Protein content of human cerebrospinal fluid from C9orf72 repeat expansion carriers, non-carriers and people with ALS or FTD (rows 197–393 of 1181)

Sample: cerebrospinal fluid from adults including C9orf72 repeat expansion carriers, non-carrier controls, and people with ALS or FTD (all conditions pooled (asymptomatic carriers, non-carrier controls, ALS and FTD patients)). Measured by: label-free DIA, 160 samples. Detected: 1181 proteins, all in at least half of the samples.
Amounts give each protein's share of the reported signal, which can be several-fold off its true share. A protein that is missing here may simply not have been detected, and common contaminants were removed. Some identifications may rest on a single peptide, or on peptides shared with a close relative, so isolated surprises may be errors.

197. BTD Biotinidase [P43251]  0.022%
198. TIMP1 Metalloproteinase inhibitor 1 [P01033]  0.022%
199. LCAT Phosphatidylcholine-sterol acyltransferase [P04180]  0.022%
200. NRXN3 Neurexin-3 [Q9Y4C0]  0.022%
201. NCAM2 Neural cell adhesion molecule 2 [O15394]  0.022%
202. IGLV7-46 Immunoglobulin lambda variable 7-46 [A0A075B6I9]  0.022%
203. NRXN2 Neurexin-2 [Q9P2S2]  0.022%
204. MGP Matrix Gla protein [P08493]  0.021%
205. IGLV3-9 Immunoglobulin lambda variable 3-9 [A0A075B6K5]  0.021%
206. RARRES2 Retinoic acid receptor responder protein 2 [Q99969]  0.021%
207. FCGBP IgGFc-binding protein [Q9Y6R7]  0.021%
208. CBLN1 Cerebellin-1 [P23435]  0.021%
209. LRRC4B Leucine-rich repeat-containing protein 4B [Q9NT99]  0.021%
210. TGFBI Transforming growth factor-beta-induced protein ig-h3 [Q15582]  0.021%
211. IGHV3-49 Immunoglobulin heavy variable 3-49 [A0A0A0MS15]  0.02%
212. FBLN5 Fibulin-5 [Q9UBX5]  0.02%
213. WFIKKN2 WAP, Kazal, immunoglobulin, Kunitz and NTR domain-containing protein 2 [Q8TEU8]  0.02%
214. SERPINA4 Kallistatin [P29622]  0.02%
215. IGHV2-70D Immunoglobulin heavy variable 2-70D [A0A0C4DH43]  0.02%, detected in 154 of 160
216. ACTB/ACTG1 Actin, cytoplasmic 1 [P60709]  0.02%
217. SAA4 Serum amyloid A-4 protein [P35542]  0.02%
218. PLXDC2 Plexin domain-containing protein 2 [Q6UX71]  0.019%
219. NEO1 Neogenin [Q92859]  0.019%
220. SERPINA7 Thyroxine-binding globulin [P05543]  0.019%
221. LY6H Lymphocyte antigen 6H [O94772]  0.019%
222. DCN Decorin [P07585]  0.019%
223. C5 Complement C5 [P01031]  0.019%
224. H4C1 Histone H4 [P62805]  0.019%
225. IGFBP4 Insulin-like growth factor-binding protein 4 [P22692]  0.019%
226. GAP43 Neuromodulin [P17677]  0.019%
227. IGKV3D-15 Immunoglobulin kappa variable 3D-15 [A0A087WSY6]  0.019%
228. MCAM Cell surface glycoprotein MUC18 [P43121]  0.018%
229. ALCAM CD166 antigen [Q13740]  0.018%
230. IGLV1-51 Immunoglobulin lambda variable 1-51 [P01701]  0.018%, detected in 159 of 160
231. COL18A1 Collagen alpha-1(XVIII) chain [P39060]  0.018%
232. GAPDH Glyceraldehyde-3-phosphate dehydrogenase [P04406]  0.018%
233. C16orf89 UPF0764 protein C16orf89 [Q6UX73]  0.018%
234. FMOD Fibromodulin [Q06828]  0.017%
235. IGLV3-27 Immunoglobulin lambda variable 3-27 [P01718]  0.017%
236. HSPG2 Basement membrane-specific heparan sulfate proteoglycan core protein [P98160]  0.017%
237. COL1A1 Collagen alpha-1(I) chain [P02452]  0.017%
238. MAN2A1 Alpha-mannosidase 2 [Q16706]  0.017%
239. SEMA7A Semaphorin-7A [O75326]  0.017%
240. GPX3 Glutathione peroxidase 3 [P22352]  0.017%
241. CSF1R Macrophage colony-stimulating factor 1 receptor [P07333]  0.016%
242. PON1 Serum paraoxonase/arylesterase 1 [P27169]  0.016%
243. APOM Apolipoprotein M [O95445]  0.016%
244. NFASC Neurofascin [O94856]  0.016%
245. MEGF8 Multiple epidermal growth factor-like domains protein 8 [Q7Z7M0]  0.016%
246. OMD Osteomodulin [Q99983]  0.016%
247. IGLL1 Immunoglobulin lambda-like polypeptide 1 [P15814]  0.016%, detected in 144 of 160
248. IL6ST Interleukin-6 receptor subunit beta [P40189]  0.016%
249. CACNA2D1 Voltage-dependent calcium channel subunit alpha-2/delta-1 [P54289]  0.016%
250. ICOSLG ICOS ligand [O75144]  0.016%
251. CCN3 CCN family member 3 [P48745]  0.016%
252. SELENBP1 Methanethiol oxidase [Q13228]  0.015%
253. HBA1 Hemoglobin subunit alpha [P69905]  0.015%
254. IGHV4-4 Immunoglobulin heavy variable 4-4 [A0A075B6R2]  0.015%
255. C2 Complement C2 [P06681]  0.015%
256. IGLV8-61 Immunoglobulin lambda variable 8-61 [A0A075B6I0]  0.015%, detected in 151 of 160
257. CTSB Cathepsin B [P07858]  0.015%
258. SHISA6 Protein shisa-6 [Q6ZSJ9]  0.015%
259. CADM2 Cell adhesion molecule 2 [Q8N3J6]  0.015%
260. SEZ6L2 Seizure 6-like protein 2 [Q6UXD5]  0.015%
261. FRZB Secreted frizzled-related protein 3 [Q92765]  0.015%
262. IGHV3-35 Probable non-functional immunoglobulin heavy variable 3-35 [A0A0C4DH35]  0.015%
263. IGHA2 Immunoglobulin heavy constant alpha 2 [P01877]  0.014%
264. CFD Complement factor D [P00746]  0.014%
265. CALR Calreticulin [P27797]  0.014%
266. GOT1 Aspartate aminotransferase, cytoplasmic [P17174]  0.014%
267. ISLR Immunoglobulin superfamily containing leucine-rich repeat protein [O14498]  0.014%
268. CBLN3 Cerebellin-3 [Q6UW01]  0.014%
269. OLFML3 Olfactomedin-like protein 3 [Q9NRN5]  0.013%
270. COL1A2 Collagen alpha-2(I) chain [P08123]  0.013%
271. MAN1A1 Mannosyl-oligosaccharide 1,2-alpha-mannosidase IA [P33908]  0.013%
272. SLITRK1 SLIT and NTRK-like protein 1 [Q96PX8]  0.013%
273. CNTNAP4 Contactin-associated protein-like 4 [Q9C0A0]  0.013%
274. CPQ Carboxypeptidase Q [Q9Y646]  0.012%
275. P0DOX5 Immunoglobulin gamma-1 heavy chain  0.012%
276. SCG5 Neuroendocrine protein 7B2 [P05408]  0.012%
277. BNC2 Zinc finger protein basonuclin-2 [Q6ZN30]  0.012%
278. PENK Proenkephalin-A [P01210]  0.012%
279. H2AC4/H2AC11/H2AC7/… Histone H2A type 1-B/E [P04908]  0.012%
280. CPB2 Carboxypeptidase B2 [Q96IY4]  0.012%
281. IGHV4-28 Immunoglobulin heavy variable 4-28 [A0A0C4DH34]  0.012%
282. CABP7 Calcium-binding protein 7 [Q86V35]  0.012%, detected in 96 of 160
283. CTSL Procathepsin L [P07711]  0.012%
284. ADGRB2 Adhesion G protein-coupled receptor B2 [O60241]  0.012%
285. H2BC12/H2BC12L/H2BC5/… Histone H2B type 1-K [O60814]  0.012%
286. NRXN1 Neurexin-1 [Q9ULB1]  0.012%
287. LYVE1 Lymphatic vessel endothelial hyaluronic acid receptor 1 [Q9Y5Y7]  0.012%
288. CRYM Ketimine reductase mu-crystallin [Q14894]  0.012%, detected in 159 of 160
289. IGLV3-19 Immunoglobulin lambda variable 3-19 [P01714]  0.012%
290. VSTM2A V-set and transmembrane domain-containing protein 2A [Q8TAG5]  0.012%
291. ENO3 Beta-enolase [P13929]  0.012%, detected in 143 of 160
292. ENDOD1 Endonuclease domain-containing 1 protein [O94919]  0.011%
293. ALDOC Fructose-bisphosphate aldolase C [P09972]  0.011%
294. TIMP2 Metalloproteinase inhibitor 2 [P16035]  0.011%
295. CD55 Complement decay-accelerating factor [P08174]  0.011%
296. ITIH5 Inter-alpha-trypsin inhibitor heavy chain H5 [Q86UX2]  0.011%
297. IGKV1-39/IGKV1D-39 Immunoglobulin kappa variable 1-39 [P01597]  0.011%
298. CADM1 Cell adhesion molecule 1 [Q9BY67]  0.011%
299. C8G Complement component C8 gamma chain [P07360]  0.011%
300. RNASET2 Ribonuclease T2 [O00584]  0.011%
301. LAMP1 Lysosome-associated membrane glycoprotein 1 [P11279]  0.011%
302. SERPINA5 Plasma serine protease inhibitor [P05154]  0.011%
303. IGLC7 Immunoglobulin lambda constant 7 [A0M8Q6]  0.011%
304. MMP2 72 kDa type IV collagenase [P08253]  0.011%
305. ECM2 Extracellular matrix protein 2 [O94769]  0.01%
306. MDH1 Malate dehydrogenase, cytoplasmic [P40925]  0.01%
307. CHRDL1 Chordin-like protein 1 [Q9BU40]  0.01%
308. QPCT Glutaminyl-peptide cyclotransferase [Q16769]  0.01%
309. TUBA1B Tubulin alpha-1B chain [P68363]  0.01%
310. AGRN Agrin [O00468]  0.01%
311. DTD1 D-aminoacyl-tRNA deacylase 1 [Q8TEA8]  0.01%, detected in 104 of 160
312. PTPRS Receptor-type tyrosine-protein phosphatase S [Q13332]  0.01%
313. TPI1 Triosephosphate isomerase [P60174]  0.01%
314. AXL Tyrosine-protein kinase receptor UFO [P30530]  0.01%
315. SPOCK1 Testican-1 [Q08629]  0.01%
316. ALDOA Fructose-bisphosphate aldolase A [P04075]  0.01%
317. C8A Complement component C8 alpha chain [P07357]  0.0099%
318. POMGNT1 Protein O-linked-mannose beta-1,2-N-acetylglucosaminyltransferase 1 [Q8WZA1]  0.0099%
319. CTSZ Cathepsin Z [Q9UBR2]  0.0098%, detected in 159 of 160
320. PPIB Peptidyl-prolyl cis-trans isomerase B [P23284]  0.0097%
321. ADGRL1 Adhesion G protein-coupled receptor L1 [O94910]  0.0096%
322. F10 Coagulation factor X [P00742]  0.0096%
323. QSOX1 Sulfhydryl oxidase 1 [O00391]  0.0095%
324. GFRA2 GDNF family receptor alpha-2 [O00451]  0.0095%
325. SPON1 Spondin-1 [Q9HCB6]  0.0094%
326. P0DOX3 Immunoglobulin delta heavy chain  0.0094%
327. FSTL1 Follistatin-related protein 1 [Q12841]  0.0093%
328. KLKB1 Plasma kallikrein [P03952]  0.0093%
329. IGLV3-10 Immunoglobulin lambda variable 3-10 [A0A075B6K4]  0.0093%
330. PTPRG Receptor-type tyrosine-protein phosphatase gamma [P23470]  0.0093%
331. PLD3 5'-3' exonuclease PLD3 [Q8IV08]  0.0093%
332. LDHA L-lactate dehydrogenase A chain [P00338]  0.0092%
333. ADGRL3 Adhesion G protein-coupled receptor L3 [Q9HAR2]  0.0092%
334. YWHAZ 14-3-3 protein zeta/delta [P63104]  0.0091%
335. FGFR2 Fibroblast growth factor receptor 2 [P21802]  0.0091%
336. LTBP4 Latent-transforming growth factor beta-binding protein 4 [Q8N2S1]  0.0091%
337. AGA N(4)-(beta-N-acetylglucosaminyl)-L-asparaginase [P20933]  0.009%
338. CFHR2 Complement factor H-related protein 2 [P36980]  0.0089%
339. ATRN Attractin [O75882]  0.0088%
340. DPP7 Dipeptidyl peptidase 2 [Q9UHL4]  0.0088%, detected in 159 of 160
341. MIF Macrophage migration inhibitory factor [P14174]  0.0086%
342. VCAN Versican core protein [P13611]  0.0086%
343. NUCB1 Nucleobindin-1 [Q02818]  0.0086%
344. F5 Coagulation factor V [P12259]  0.0086%
345. PTPRD Receptor-type tyrosine-protein phosphatase delta [P23468]  0.0085%
346. RGMA Repulsive guidance molecule A [Q96B86]  0.0085%
347. RGMB Repulsive guidance molecule B [Q6NW40]  0.0085%
348. FETUB Fetuin-B [Q9UGM5]  0.0085%
349. PTPRN2 Receptor-type tyrosine-protein phosphatase N2 [Q92932]  0.0084%
350. CSPG5 Chondroitin sulfate proteoglycan 5 [O95196]  0.0084%
351. CD163 Scavenger receptor cysteine-rich type 1 protein M130 [Q86VB7]  0.0084%
352. H3C1/H3-3A/H3-4/… Histone H3.1 [P68431]  0.0083%
353. CPVL Probable serine carboxypeptidase CPVL [Q9H3G5]  0.0083%
354. LGALS1 Galectin-1 [P09382]  0.0083%
355. VSTM2B V-set and transmembrane domain-containing protein 2B [A6NLU5]  0.0083%
356. TNFRSF21 Tumor necrosis factor receptor superfamily member 21 [O75509]  0.0083%
357. C6 Complement component C6 [P13671]  0.0082%
358. JCHAIN Immunoglobulin J chain [P01591]  0.0081%
359. EPDR1 Mammalian ependymin-related protein 1 [Q9UM22]  0.0081%
360. MMRN2 Multimerin-2 [Q9H8L6]  0.0081%
361. EXTL2 Exostosin-like 2 [Q9UBQ6]  0.0081%
362. MEGF10 Multiple epidermal growth factor-like domains protein 10 [Q96KG7]  0.0079%
363. NPTX2 Neuronal pentraxin-2 [P47972]  0.0079%
364. IGLV1-40 Immunoglobulin lambda variable 1-40 [P01703]  0.0078%
365. FUCA2 Plasma alpha-L-fucosidase [Q9BTY2]  0.0078%, detected in 159 of 160
366. CGREF1 Cell growth regulator with EF hand domain protein 1 [Q99674]  0.0078%
367. SPOCK2 Testican-2 [Q92563]  0.0078%
368. FGFR1 Fibroblast growth factor receptor 1 [P11362]  0.0077%
369. COCH Cochlin [O43405]  0.0077%
370. IGHV3-43D Immunoglobulin heavy variable 3-43D [P0DP04]  0.0077%
371. SUSD5 Sushi domain-containing protein 5 [O60279]  0.0077%
372. GRIA4 Glutamate receptor 4 [P48058]  0.0077%
373. MIA Melanoma-derived growth regulatory protein [Q16674]  0.0076%
374. MASP1 Mannan-binding lectin serine protease 1 [P48740]  0.0075%
375. PLXNB1 Plexin-B1 [O43157]  0.0075%
376. NECTIN1 Nectin-1 [Q15223]  0.0074%
377. CFHR1 Complement factor H-related protein 1 [Q03591]  0.0074%, detected in 154 of 160
378. NEBL Nebulette [O76041]  0.0074%
379. FSTL4 Follistatin-related protein 4 [Q6MZW2]  0.0074%
380. MAN1C1 Mannosyl-oligosaccharide 1,2-alpha-mannosidase IC [Q9NR34]  0.0074%
381. TCN2 Transcobalamin-2 [P20062]  0.0073%
382. RTN4R Reticulon-4 receptor [Q9BZR6]  0.0073%
383. IGFALS Insulin-like growth factor-binding protein complex acid labile subunit [P35858]  0.0073%
384. ENO1 Alpha-enolase [P06733]  0.0073%
385. SERPINB6 Serpin B6 [P35237]  0.0072%
386. TGOLN2 Trans-Golgi network integral membrane protein 2 [O43493]  0.0072%
387. PRCP Lysosomal Pro-X carboxypeptidase [P42785]  0.0071%
388. COL6A3 Collagen alpha-3(VI) chain [P12111]  0.007%
389. HSPA5 Endoplasmic reticulum chaperone BiP [P11021]  0.007%
390. FABP5 Fatty acid-binding protein 5 [Q01469]  0.007%
391. PRDX2 Peroxiredoxin-2 [P32119]  0.0069%
392. RTN4RL2 Reticulon-4 receptor-like 2 [Q86UN3]  0.0069%
393. PPIA Peptidyl-prolyl cis-trans isomerase A [P62937]  0.0069%